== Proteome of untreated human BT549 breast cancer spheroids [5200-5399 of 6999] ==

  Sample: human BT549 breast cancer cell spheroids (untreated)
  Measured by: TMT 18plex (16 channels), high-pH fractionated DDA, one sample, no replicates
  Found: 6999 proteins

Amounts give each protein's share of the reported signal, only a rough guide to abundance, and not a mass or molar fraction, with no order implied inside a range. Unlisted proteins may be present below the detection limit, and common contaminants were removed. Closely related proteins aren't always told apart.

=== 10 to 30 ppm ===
Acyl-CoA synthetase short-chain family member 3, mitochondrial (ACSS3); Actin-related protein 8 (ACTR8); Adenylate cyclase type 6 (ADCY6); A-kinase anchor protein 10, mitochondrial (AKAP10); AP-4 complex subunit epsilon-1 (AP4E1); DCC-interacting protein 13-beta (APPL2); Rho guanine nucleotide exchange factor 16 (ARHGEF16); Ataxin-1 (ATXN1); Bcl-2-like protein 1 (BCL2L1); B-cell CLL/lymphoma 7 protein family member B (BCL7B); Lys-63-specific deubiquitinase BRCC36 (BRCC3); F-box/WD repeat-containing protein 1A (BTRC); UPF0729 protein C18orf32 (C18orf32); Coiled-coil domain-containing protein 137 (CCDC137); Cell division cycle protein 20 homolog (CDC20); Serine/threonine-protein kinase Chk1 (CHEK1); H(+)/Cl(-) exchange transporter 5 (CLCN5); Dual specificity protein kinase CLK4 (CLK4); Polyribonucleotide 5'-hydroxyl-kinase Clp1 (CLP1); Coatomer subunit zeta-1 (COPZ1); Probable serine carboxypeptidase CPVL (CPVL); Death domain-containing protein CRADD (CRADD); Lambda-crystallin homolog (CRYL1).
Chondroitin sulfate proteoglycan 4 (CSPG4); CTD nuclear envelope phosphatase 1 (CTDNEP1); Cytoplasmic tRNA 2-thiolation protein 2 (CTU2); Protein CutA (CUTA); Pre-mRNA-splicing factor CWC25 homolog (CWC25); Diacylglycerol kinase zeta (DGKZ); Dehydrodolichyl diphosphate synthase complex subunit DHDDS (DHDDS); Dehydrogenase/reductase SDR family member 13 (DHRS13); DnaJ homolog subfamily C member 21 (DNAJC21); DnaJ homolog subfamily C member 30, mitochondrial (DNAJC30); Dedicator of cytokinesis protein 6 (DOCK6); Dipeptidyl peptidase 4 (DPP4); RNA polymerase II elongation factor ELL (ELL); Elongator complex protein 4 (ELP4); L-fucose kinase (FCSK); Fucose-1-phosphate guanylyltransferase (FPGT); Glutamine amidotransferase-like class 1 domain-containing protein 1 (GATD1); Glucocorticoid modulatory element-binding protein 1 (GMEB1); High mobility group protein HMGI-C (HMGA2); BLOC-2 complex member HPS5 (HPS5); Heat shock protein beta-8 (HSPB8); Integrator complex subunit 2 (INTS2); KAT8 regulatory NSL complex subunit 1 (KANSL1).
Keratinocyte-associated transmembrane protein 2 (KCT2); Lysine-specific histone demethylase 2 (KDM1B); Membrane-associated guanylate kinase, WW and PDZ domain-containing protein 1 (MAGI1); Microspherule protein 1 (MCRS1); Mediator of RNA polymerase II transcription subunit 4 (MED4); Protein-L-histidine N-pros-methyltransferase (METTL9); Mitochondrial dynamics protein MIEF1 (MIEF1); Mixed lineage kinase domain-like protein (MLKL); Large ribosomal subunit protein bL33m (MRPL33); Metastasis-associated protein MTA3 (MTA3); Transcription termination factor 3, mitochondrial (MTERF3); Methylenetetrahydrofolate reductase (NADPH) (MTHFR); NEDD4-binding protein 1 (N4BP1); Nuclear receptor coactivator 3 (NCOA3); Carboxyl-terminal PDZ ligand of neuronal nitric oxide synthase protein (NOS1AP); Tudor-interacting repair regulator protein (NUDT16L1); PAXIP1-associated glutamate-rich protein 1 (PAGR1); Serine/threonine-protein kinase PAK 4 (PAK4); Presenilin-associated rhomboid-like protein, mitochondrial (PARL); Peroxisomal trans-2-enoyl-CoA reductase (PECR); Phosphoglucomutase-like protein 5 (PGM5); Histone lysine demethylase PHF8 (PHF8); Phosphatidylinositol 5-phosphate 4-kinase type-2 alpha (PIP4K2A).
Polycystin-2 (PKD2); Plakophilin-4 (PKP4); 1-phosphatidylinositol 4,5-bisphosphate phosphodiesterase eta-1 (PLCH1); Pleckstrin homology domain-containing family O member 2 (PLEKHO2); PMS1 protein homolog 1 (PMS1); DNA-directed RNA polymerases I, II, and III subunit RPABC2 (POLR2F); DNA-directed RNA polymerase III subunit RPC2 (POLR3B); Protein O-linked-mannose beta-1,2-N-acetylglucosaminyltransferase 1 (POMGNT1); Serine/threonine-protein phosphatase 2A 65 kDa regulatory subunit A beta isoform (PPP2R1B); Tyrosine-protein phosphatase non-receptor type 6 (PTPN6); Peptidyl-tRNA hydrolase (PTRH1); DNA-binding protein RFXANK (RFXANK); E3 ubiquitin-protein ligase RNF25 (RNF25); Lysine-specific demethylase RSBN1L (RSBN1L); Small COPII coat GTPase SAR1B (SAR1B); Epimerase family protein SDR39U1 (SDR39U1); SEC14-like protein 1 (SEC14L1); SH2 domain-containing protein 4A (SH2D4A); Serine/threonine-protein kinase SIK3 (SIK3); CMP-sialic acid transporter (SLC35A1); Son of sevenless homolog 1 (SOS1); Sperm protein associated with the nucleus on the X chromosome C (SPANXC); Afadin- and alpha-actinin-binding protein (SSX2IP).
STING ER exit protein (STEEP1); Serine/threonine-protein kinase 38-like (STK38L); Polycomb protein SUZ12 (SUZ12); TBC1 domain family member 8 (TBC1D8); Tectonin beta-propeller repeat-containing protein 2 (TECPR2); Transmembrane protein 101 (TMEM101); Mitochondrial import receptor subunit TOM22 homolog (TOMM22); Trafficking protein particle complex subunit 12 (TRAPPC12); Transient receptor potential cation channel subfamily M member 4 (TRPM4); tRNA-splicing endonuclease subunit Sen54 (TSEN54); U5 small nuclear ribonucleoprotein TSSC4 (TSSC4); Tetratricopeptide repeat protein 28 (TTC28); Non-receptor tyrosine-protein kinase TYK2 (TYK2); WD repeat-containing protein 47 (WDR47); Zinc finger CCHC-type and RNA-binding motif-containing protein 1 (ZCRB1); Zinc finger protein with KRAB and SCAN domains 1 (ZKSCAN1); Zinc finger protein 362 (ZNF362); Zinc finger protein 384 (ZNF384).

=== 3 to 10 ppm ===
Actin-binding LIM protein 1 (ABLIM1); Beta-actin-like protein 2 (ACTBL2); Ankyrin repeat and IBR domain-containing protein 1 (ANKIB1); Serine/threonine-protein phosphatase 6 regulatory ankyrin repeat subunit C (ANKRD52); Adenomatous polyposis coli protein (APC); Alpha-tubulin N-acetyltransferase 1 (ATAT1); Autophagy-related protein 2 homolog A (ATG2A); B9 domain-containing protein 1 (B9D1); BET1 homolog (BET1); Baculoviral IAP repeat-containing protein 5 (BIRC5); Bromodomain and WD repeat-containing protein 1 (BRWD1); Protein C19orf12 (C19orf12); Calcineurin-binding protein cabin-1 (CABIN1); Carnosine N-methyltransferase (CARNMT1); 3-oxoacyl-[acyl-carrier-protein] reductase (CBR4); Centrosome-associated protein 350 (CEP350); Chloride intracellular channel protein 6 (CLIC6); COMM domain-containing protein 9 (COMMD9).
DCN1-like protein 4 (DCUN1D4); Probable ATP-dependent RNA helicase DDX28 (DDX28); Dehydrogenase/reductase SDR family member 2, mitochondrial (DHRS2); Distal membrane-arm assembly complex protein 2 (DMAC2); DnaJ homolog subfamily A member 4 (DNAJA4); Mitochondrial enolase superfamily member 1 (ENOSF1); Exostosin-like 3 (EXTL3); Prolyl endopeptidase FAP (FAP); F-box only protein 4 (FBXO4); F-box/SPRY domain-containing protein 1 (FBXO45); Golgi-associated plant pathogenesis-related protein 1 (GLIPR2); Hemicentin-1 (HMCN1); Kinesin-like protein KIF3C (KIF3C); Kelch-like protein 20 (KLHL20); Kynurenine--oxoglutarate transaminase 1 (KYAT1); Protein lin-54 homolog (LIN54); Ligand-dependent nuclear receptor-interacting factor 1 (LRIF1); Protein LSM12 (LSM12).
Alpha-mannosidase 2C1 (MAN2C1); E3 ubiquitin-protein ligase MARCHF5 (MARCHF5); Maternal embryonic leucine zipper kinase (MELK); Large ribosomal subunit protein uL10m (MRPL10); Matrix remodeling-associated protein 8 (MXRA8); Histone-lysine N-methyltransferase NSD2 (NSD2); Protein-arginine deiminase type-3 (PADI3); [Pyruvate dehydrogenase (acetyl-transferring)] kinase isozyme 1, mitochondrial (PDK1); Peroxisomal membrane protein PEX13 (PEX13); Peroxisomal targeting signal 1 receptor (PEX5); Piezo-type mechanosensitive ion channel component 1 (PIEZO1); 1-phosphatidylinositol 3-phosphate 5-kinase (PIKFYVE); POU domain, class 2, transcription factor 1 (POU2F1); Protein arginine N-methyltransferase 9 (PRMT9); Phosphatidylserine synthase 2 (PTDSS2); (Bos taurus) IGHM protein (Q1RMK2); Glutamyl-tRNA(Gln) amidotransferase subunit A, mitochondrial (QRSL1); Cell cycle checkpoint protein RAD17 (RAD17).
Reticulophagy regulator 2 (RETREG2); Rho family-interacting cell polarization regulator 1 (RIPOR1); Ribonuclease H2 subunit C (RNASEH2C); 2-5A-dependent ribonuclease (RNASEL); RING finger protein 145 (RNF145); Large ribosomal subunit protein eL29 (RPL29); Pseudouridylate synthase RPUSD2 (RPUSD2); Pseudouridylate synthase RPUSD4, mitochondrial (RPUSD4); NAD(P)H oxidoreductase RTN4IP1, mitochondrial (RTN4IP1); Sterile alpha motif domain-containing protein 9-like (SAMD9L); Sodium channel and clathrin linker 1 (SCLT1); Secernin-2 (SCRN2); Septin-6 (SEPTIN6); Sphingosine-1-phosphate phosphatase 1 (SGPP1); Histone RNA hairpin-binding protein (SLBP); Proton-coupled zinc antiporter SLC30A5 (SLC30A5); Slit homolog 3 protein (SLIT3); SWI/SNF-related matrix-associated actin-dependent regulator of chromatin subfamily A member 2 (SMARCA2).
Nonsense-mediated mRNA decay factor SMG9 (SMG9); Spatacsin (SPG11); Spindle and centriole-associated protein 1 (SPICE1); Signal recognition particle 19 kDa protein (SRP19); StAR-related lipid transfer protein 7, mitochondrial (STARD7); Sushi domain-containing protein 2 (SUSD2); Nesprin-1 (SYNE1); Phosphatidate cytidylyltransferase, mitochondrial (TAMM41); tRNA (32-2'-O)-methyltransferase regulator THADA (THADA); Thrombospondin type-1 domain-containing protein 4 (THSD4); Transmembrane protein 141 (TMEM141); TRAF3-interacting protein 1 (TRAF3IP1); Zinc finger protein RFP (TRIM27); TSC22 domain family protein 2 (TSC22D2); Ubiquitin carboxyl-terminal hydrolase 30 (USP30); Vacuolar ATPase assembly integral membrane protein VMA21 (VMA21); Protein YIPF4 (YIPF4); Zinc finger protein 592 (ZNF592).